# Triticum aestivum CAMPLR22A2D_LOCUS1579 (40S ribosomal protein SA)

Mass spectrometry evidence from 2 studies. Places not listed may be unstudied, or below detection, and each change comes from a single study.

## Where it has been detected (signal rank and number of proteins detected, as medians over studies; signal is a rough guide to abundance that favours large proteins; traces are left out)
  leaf  rank 580 of 4100 (1 study)
  wheat flour  rank 480 of 1900 (1 study)
  sourdough (microbial community with Triticum aestivum)  rank 1100 of 2500 (1 study)

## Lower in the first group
  leaves of hydroponically grown wheat seedlings (cultivar Leningradskaya 6); drought (20% PEG-6000, 8 days) vs control: 1.5-fold (n=3)